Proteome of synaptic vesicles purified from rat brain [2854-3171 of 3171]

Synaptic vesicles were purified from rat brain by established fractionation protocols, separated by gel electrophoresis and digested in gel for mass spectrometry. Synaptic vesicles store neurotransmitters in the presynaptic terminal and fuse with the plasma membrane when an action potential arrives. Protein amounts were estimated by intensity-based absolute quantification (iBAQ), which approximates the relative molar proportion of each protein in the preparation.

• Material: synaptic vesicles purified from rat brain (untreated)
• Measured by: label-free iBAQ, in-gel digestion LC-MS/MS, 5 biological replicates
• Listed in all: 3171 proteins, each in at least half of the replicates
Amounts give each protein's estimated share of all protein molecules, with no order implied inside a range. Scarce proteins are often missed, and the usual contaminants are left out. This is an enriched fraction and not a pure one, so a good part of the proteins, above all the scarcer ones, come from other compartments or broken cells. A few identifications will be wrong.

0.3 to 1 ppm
• Aaas (Aladin)
• Adcy8 (Adenylate cyclase type 8)
• Adss (Adenylosuccinate synthetase isozyme 2)
• Ago1 (Protein argonaute)
• Atg101 (Autophagy-related protein 101)
• Atp5pb (ATP synthase peripheral stalk subunit b, mitochondrial)
• Atxn2l (Atxn2l protein)
• Bckdk (Branched-chain alpha-ketoacid dehydrogenase kinase)
• Bltp3b (Bridge-like lipid transfer protein family member 3B)
• C2cd5 (C2 calcium-dependent domain containing 5)
• Carmil3 (Capping protein, Arp2/3 and myosin-I linker protein 3)
• Cbln1 (Cerebellin-1)
• Cep170 (Centrosomal protein of 170 kDa)
• Chat (Choline O-acetyltransferase)
• Cnn3 (Calponin-3)
• Cnpy3 (Protein canopy homolog 3)
• Cntn5 (Contactin-5)
• Cntn6 (Contactin-6)
• Cntnap5c (Contactin-associated protein like 5-3)
• Ctsb (Cathepsin B)
• Dlg3 (Disks large homolog 3)
• Dnajb2 (LOC689593 protein)
• Dstyk (Dual serine/threonine and tyrosine protein kinase)
• Eml5 (Echinoderm microtubule-associated protein-like 5)
• Exosc5 (Exosome component 5)
• Fbxl18 (F-box and leucine-rich repeat protein 18)
• Fbxo2
• Frmd4a (FERM domain containing 4A)
• G3bp2 (Ras GTPase-activating protein-binding protein 2)
• Galns (N-acetylgalactosamine-6-sulfatase)
• Gfra1 (GDNF family receptor alpha-1)
• Gnal (Guanine nucleotide-binding protein G(olf) subunit alpha)
• Gpat4 (1-acylglycerol-3-phosphate O-acyltransferase 6 (Lysophosphatidic acid acyltransferase, zeta))
• Gpc6 (Glypican 6)
• Hprt1 (Hypoxanthine-guanine phosphoribosyltransferase)
• Hspa14 (Heat shock 70 kDa protein 14)
• Itch (E3 ubiquitin-protein ligase)
• Katnal1 (Katanin p60 ATPase-containing subunit A-like 1)
• Kidins220 (Kinase D-interacting substrate of 220 kDa)
• Kif1a (Kinesin-like protein KIF1A)
• Klc4 (Kinesin light chain 4)
• Lemd2 (LEM domain containing 2)
• Lifr (Leukemia inhibitory factor receptor)
• Lrch1 (Lrch1 protein)
• Lrpprc (Leucine-rich PPR motif-containing protein, mitochondrial)
• Luc7l
• Map3k7 (Mitogen-activated protein kinase kinase kinase 7)
• Minpp1 (Multiple inositol polyphosphate phosphatase 1)
• Mon1b
• Mrpl11 (Large ribosomal subunit protein uL11m)
• Mrps2 (Mitochondrial ribosomal protein S2)
• Mrps22 (Mitochondrial ribosomal protein S22)
• Nicn1 (Nicolin 1)
• Npc1 (NPC intracellular cholesterol transporter 1)
• Opa1 (Dynamin-like GTPase OPA1, mitochondrial)
• Osbpl6 (Oxysterol-binding protein)
• P4htm (Transmembrane prolyl 4-hydroxylase)
• Pcdh10 (Protocadherin 10)
• Pcm1 (Pericentriolar material 1)
• Pde4b (3',5'-cyclic-AMP phosphodiesterase 4B)
• Pdxk (Pyridoxal kinase)
• Pgm3 (Phosphoacetylglucosamine mutase)
• Pitpnm3 (Membrane-associated phosphatidylinositol transfer protein 3)
• Plch2 (Phosphoinositide phospholipase C)
• Plcl2 (Phosphoinositide phospholipase C)
• Plxna3 (Plexin-A3)
• Ppfia3 (Liprin-alpha-3)
• Ppfia4 (Liprin-alpha-4)
• Ppp2r2a/Ppp2r2d (Serine/threonine-protein phosphatase 2A 55 kDa regulatory subunit B alpha isoform)
• Ppp2r5d (Serine/threonine-protein phosphatase 2A 56 kDa regulatory subunit)
• Ppp6r2 (Protein phosphatase 6, regulatory subunit 2)
• Prkab1 (5'-AMP-activated protein kinase subunit beta-1)
• Prpf6 (Pre-mRNA-processing factor 6)
• Ptprm (Protein-tyrosine-phosphatase)
• Rapgef1 (CRK SH3-binding GNRP)
• RGD1564688 (Glyceraldehyde-3-phosphate dehydrogenase)
• Rusc2 (AP-4 complex accessory subunit RUSC2)
• Ryr1 (Ryanodine receptor 1)
• Set (Protein SET)
• Sez6l2 (Seizure 6-like protein 2)
• Sgip1 (SH3-containing GRB2-like protein 3-interacting protein 1)
• Sh3gl3 (Endophilin-A3)
• Shc2 (SHC-transforming protein 2)
• Sipa1l3 (Signal-induced proliferation-associated 1 like 3)
• Slc2a1 (Solute carrier family 2, facilitated glucose transporter member 1)
• Slc45a1 (Proton-associated sugar transporter A)
• Slc9a1 (Sodium/hydrogen exchanger 1)
• Smap2 (Smap2 protein)
• Sorcs1 (Sortilin-related VPS10 domain containing receptor 1)
• Spats2 (Spermatogenesis associated, serine-rich 2)
• Srp19 (Signal recognition particle 19 kDa protein)
• Strn4 (Striatin 4)
• Stt3a (Dolichyl-diphosphooligosaccharide--protein glycosyltransferase subunit STT3A)
• Tanc1 (Protein TANC1)
• Tbc1d5 (TBC1 domain family member 5)
• Tlcd3b (TLC domain containing 3B)
• Tlcd4 (TLC domain containing 4)
• Tln2 (Talin 2)
• Tmem248 (Transmembrane protein 248)
• Tmem62 (Transmembrane protein 62)
• Trim32 (E3 ubiquitin-protein ligase TRIM32)
• Trim9 (E3 ubiquitin-protein ligase TRIM9)
• Ttc21b (Tetratricopeptide repeat protein 21B)
• Uck1 (Uridine-cytidine kinase)
• Unc5a (Netrin receptor UNC5A)
• Usp43 (ubiquitinyl hydrolase 1)
• Usp5 (Ubiquitin carboxyl-terminal hydrolase)
• Vav3 (Vav guanine nucleotide exchange factor 3)
• Wwp2
• Znfx1 (NFX1-type zinc finger-containing protein 1)

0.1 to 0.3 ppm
• Abtb3 (Ankyrin repeat- and BTB/POZ domain-containing protein 3)
• Actn2 (Actinin alpha 2)
• Adam15 (Disintegrin and metalloproteinase domain-containing protein 15)
• Adar (Double-stranded RNA-specific adenosine deaminase)
• Adgrl2 (Adhesion G protein-coupled receptor L2)
• Aktip (AKT-interacting protein)
• Aldh2 (Aldehyde dehydrogenase, mitochondrial)
• Amfr (E3 ubiquitin-protein ligase AMFR)
• Apeh (Acylamino-acid-releasing enzyme)
• Arhgap21 (Rho GTPase-activating protein 21)
• Arhgap8 (Rho GTPase activating protein 8)
• Arhgef11 (Rho guanine nucleotide exchange factor 11)
• Atad1 (Glutathione S-transferase P)
• Atp6v1c2 (V-type proton ATPase subunit C 2)
• Atr (Serine/threonine-protein kinase ATR)
• B3gat3 (Galactosylgalactosylxylosylprotein 3-beta-glucuronosyltransferase)
• B4galnt1 (Beta-1,4 N-acetylgalactosaminyltransferase 1)
• Bltp3a (Bridge-like lipid transfer protein family member 3A)
• Btbd8 (BTB/POZ domain-containing protein 8)
• Bysl (Bystin)
• Cacnb4/Cacnb1/Cacnb2 (Voltage-dependent L-type calcium channel subunit beta-4)
• Cd38 (ADP-ribosyl cyclase/cyclic ADP-ribose hydrolase 1)
• Cdh6 (Cadherin-6)
• Cdk17 (Cyclin-dependent kinase 17)
• Cep170b (Centrosomal protein 170B)
• Cfap410 (Cilia- and flagella-associated protein 410)
• Chmp4b (Charged multivesicular body protein 4B)
• Clip2 (CAP-Gly domain-containing linker protein 2)
• Col2a1 (Collagen alpha-1(II) chain)
• Cpne1 (Copine-1)
• Cpox (Oxygen-dependent coproporphyrinogen-III oxidase, mitochondrial)
• Cpsf6 (Cleavage and polyadenylation specificity factor subunit 6)
• Csde1 (Cold shock domain-containing protein E1)
• Cspg4 (Chondroitin sulfate proteoglycan 4)
• Cul4a (Cullin-4A)
• Cyp7b1 (25-hydroxycholesterol 7-alpha-hydroxylase)
• Daam1 (Dishevelled associated activator of morphogenesis 1)
• Dag1 (Dystroglycan 1)
• Dap3 (Small ribosomal subunit protein mS29)
• Dcbld2 (Discoidin, CUB and LCCL domain-containing protein 2)
• Ddhd2 (DDHD domain containing 2)
• Ddx20 (Probable ATP-dependent RNA helicase DDX20)
• Dennd4b (DENN domain containing 4B)
• Dleu7 (Deleted in lymphocytic leukemia, 7)
• Dlg4 (Disks large homolog 4)
• Ech1 (Delta(3,5)-Delta(2,4)-dienoyl-CoA isomerase, mitochondrial)
• Eci1 (Enoyl-CoA delta isomerase 1, mitochondrial)
• Eif3g (Eukaryotic translation initiation factor 3 subunit G)
• Eml1 (Echinoderm microtubule-associated protein-like 1)
• Ephb1 (Ephrin type-B receptor 1)
• Fam171a2 (Family with sequence similarity 171, member A2)
• Fat3 (Protocadherin Fat 3)
• Fbxo10 (F-box only protein 10)
• Gabrb1/Gabrb3/Gabrb2 (Gamma-aminobutyric acid receptor subunit beta-1)
• Gemin6 (Gem-associated protein 6)
• Gimap8 (GTPase IMAP family member 8)
• Glg1 (Golgi apparatus protein 1)
• Grm4 (Metabotropic glutamate receptor 4)
• Gsto1/Gsto2 (Glutathione S-transferase omega-1)
• Hnrnpll (Heterogeneous nuclear ribonucleoprotein L-like)
• Hnrnpul1 (Heterogeneous nuclear ribonucleoprotein U-like 1)
• Hspa4l (Heat shock 70 kDa protein 4L)
• Hsph1 (Heat shock protein 105 kDa)
• Huwe1 (HECT, UBA and WWE domain containing E3 ubiquitin protein ligase 1)
• Igsf9b (Protein turtle homolog B)
• Inppl1 (Phosphatidylinositol 3,4,5-trisphosphate 5-phosphatase 2)
• Insr (Insulin receptor)
• Itgam (Integrin subunit alpha D)
• Itgb8 (Integrin beta)
• Jam2
• Kif21b (Kinesin-like protein KIF21B)
• Ksr1 (non-specific serine/threonine protein kinase)
• Ksr2 (Kinase suppressor of ras 2)
• Lars1 (Leucine--tRNA ligase, cytoplasmic)
• Llgl1 (Lethal(2) giant larvae protein homolog 1)
• Lnpep (Leucyl-cystinyl aminopeptidase)
• Lrba (Lipopolysaccharide-responsive and beige-like anchor protein)
• Lsm8
• Luzp1 (Leucine zipper protein 1)
• Lyst (Lysosomal trafficking regulator)
• Lzts3 (Leucine zipper putative tumor suppressor 3)
• Mcf2l (Guanine nucleotide exchange factor DBS)
• Mospd2 (Motile sperm domain containing 2)
• Mov10 (RNA helicase)
• Mri1 (Methylthioribose-1-phosphate isomerase)
• Myl6b
• Myo9a (Unconventional myosin-IXa)
• Naa25 (N-alpha-acetyltransferase 25, NatB auxiliary subunit)
• Naa35 (N-alpha-acetyltransferase 35, NatC auxiliary subunit)
• Nek6 (Serine/threonine-protein kinase Nek6)
• Nell2 (Protein kinase C-binding protein NELL2)
• Npepl1 (Aminopeptidase-like 1)
• Npl (N-acetylneuraminate lyase)
• Nprl2 (NPR2-like, GATOR1 complex subunit)
• Nt5c2 (Cytosolic purine 5'-nucleotidase)
• Osbpl3 (Oxysterol-binding protein)
• Otof (Otoferlin)
• Palm3 (Paralemmin 3)
• Parp12 (Protein mono-ADP-ribosyltransferase PARP12)
• Pccb (Propionyl-CoA carboxylase beta chain, mitochondrial)
• Pdk3
• Phf5a (PHD finger-like domain-containing protein 5A)
• Plcl1 (Inactive phospholipase C-like protein 1)
• Plekhd1 (Pleckstrin homology domain-containing family D member 1)
• Pnma3 (PNMA family member 3)
• Pomk (Protein O-mannose kinase)
• Ppp2r5c
• Ptcd3 (Small ribosomal subunit protein mS39)
• Ptpru (Protein-tyrosine-phosphatase)
• Pum2 (Pumilio RNA-binding family member 2)
• Rabgap1 (RAB GTPase activating protein 1)
• Rad50 (DNA repair protein RAD50)
• Raph1 (Ras association (RalGDS/AF-6) and pleckstrin homology domains 1)
• Rbm39 (RNA-binding protein 39)
• Rdh12 (NADP-retinol dehydrogenase)
• Ret (Proto-oncogene tyrosine-protein kinase receptor Ret)
• Rin1 (Ras and Rab interactor 1)
• Rnasel (Ribonuclease L)
• Rrbp1 (Ribosome-binding protein 1)
• Rrp12 (Ribosomal RNA processing 12)
• Rtn4r (Reticulon-4 receptor)
• Scap (Sterol regulatory element-binding protein cleavage-activating protein)
• Scaper (S-phase cyclin A-associated protein in the ER)
• Sdk2 (Sidekick cell adhesion molecule 2)
• Sdsl (Serine dehydratase-like)
• Sec31a (Protein transport protein Sec31A)
• Sez6 (Seizure related 6 homolog)
• Sf3b3 (Splicing factor 3B subunit 3)
• Sgsm2 (Small G protein signaling modulator 2)
• Slc12a9 (Solute carrier family 12 member 9)
• Slc4a10 (Sodium-driven chloride bicarbonate exchanger)
• Snrpa1 (Small nuclear ribonucleoprotein polypeptide A')
• Speg (Striated muscle-specific serine/threonine-protein kinase)
• Spg11 (SPG11 vesicle trafficking associated, spatacsin)
• Sphkap (A-kinase anchor protein SPHKAP)
• St8sia3 (ST8 alpha-N-acetyl-neuraminide alpha-2,8-sialyltransferase 3)
• Tbr1 (T-box brain transcription factor 1)
• Tecpr2 (Tectonin beta-propeller repeat containing 2)
• Thsd7a (Thrombospondin type-1 domain-containing protein 7A)
• Tiam1
• Tmem132e (Transmembrane protein 132E)
• Top3b (DNA topoisomerase)
• Trim7 (RING-type E3 ubiquitin transferase)
• Tuba8 (Tubulin alpha-8 chain)
• Uba1 (Ubiquitin-like modifier-activating enzyme 1)
• Ube2o (Ubiquitin-conjugating enzyme E2O)
• Ube3c (Ubiquitin-protein ligase E3C)
• Ugt8 (2-hydroxyacylsphingosine 1-beta-galactosyltransferase)
• Unc80 (Unc-80 homolog, NALCN channel complex subunit)
• Vim (Vimentin)
• Wars1 (Tryptophan--tRNA ligase, cytoplasmic)
• Wdfy2 (WD repeat and FYVE domain containing 2)
• Wdr17 (WD repeat domain 17)
• Wdr19 (WD repeat-containing protein 19)
• Wdr47 (WD repeat domain 47)
• Wnk2 (non-specific serine/threonine protein kinase)
• Xxylt1 (Xyloside xylosyltransferase 1)

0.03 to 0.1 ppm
• Abcf1 (ATP-binding cassette sub-family F member 1)
• Adcy1 (Adenylate cyclase type 1)
• Ahnak (AHNAK nucleoprotein)
• Aldh18a1
• Apc (Adenomatous polyposis coli protein)
• Arel1 (Apoptosis-resistant E3 ubiquitin protein ligase 1)
• Atp11b (Phospholipid-transporting ATPase)
• Cachd1 (VWFA and cache domain-containing protein 1)
• Camsap2 (Calmodulin-regulated spectrin-associated protein 2)
• Coch (Cochlin)
• Crp (C-reactive protein)
• Cryzl1 (Crystallin zeta like 1)
• Csmd1 (CUB and Sushi multiple domains 1)
• Depdc5 (DEP domain containing 5, GATOR1 subcomplex subunit)
• Dock8 (Dedicator of cytokinesis 8)
• Dst (Dystonin)
• Eif2ak4 (eIF-2-alpha kinase GCN2)
• Eif4g1 (Eukaryotic translation initiation factor 4 gamma 1)
• Hsd11b1 (11-beta-hydroxysteroid dehydrogenase 1)
• Kndc1 (Kinase non-catalytic C-lobe domain-containing protein 1)
• Lrrc7 (Leucine-rich repeat-containing protein 7)
• Mrps27 (Small ribosomal subunit protein mS27)
• Mtcl1 (Microtubule crosslinking factor 1)
• Myh14 (Myosin heavy chain 14)
• Nup188 (Nucleoporin NUP188)
• Osbpl5 (Oxysterol-binding protein)
• Pcdh7
• Pex1 (Peroxisomal ATPase PEX1)
• Pik3cd (phosphatidylinositol-4,5-bisphosphate 3-kinase)
• Plekha5 (Pleckstrin homology domain containing A5)
• Plxna2 (Plexin-A2)
• Prkdc (DNA-dependent protein kinase catalytic subunit)
• Prpf4 (U4/U6 small nuclear ribonucleoprotein Prp4)
• Prrc2a (Protein PRRC2A)
• Reln (Reelin)
• Ryr3
• Sidt2 (SID1 transmembrane family member 2)
• Smc2 (Structural maintenance of chromosomes protein)
• Sptbn4 (Spectrin, beta, non-erythrocytic 4)
• Tns3 (Tensin 3)
• Tor1b
• Ttc3 (E3 ubiquitin-protein ligase TTC3)
• Usp24 (Ubiquitin carboxyl-terminal hydrolase)
• Usp32 (Ubiquitin carboxyl-terminal hydrolase)
• Wdr18 (WD repeat-containing protein 18)

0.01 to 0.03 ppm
• A1i3/Mug1/Mug2 (Alpha-1-inhibitor 3)	usual location: secreted
• Col1a1 (Collagen alpha-1(I) chain)	usual location: secreted and extracellular space
• Myh3 (Myosin-3)	usual location: cytoplasm and myofibril
• Srrm2 (Serine/arginine repetitive matrix 2)
• Tjp1 (Tight junction protein ZO-1)	usual location: cell membrane and cell junction

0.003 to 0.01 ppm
• Dnah5 (Dynein axonemal heavy chain 5)	usual location: cytoplasm and cytoskeleton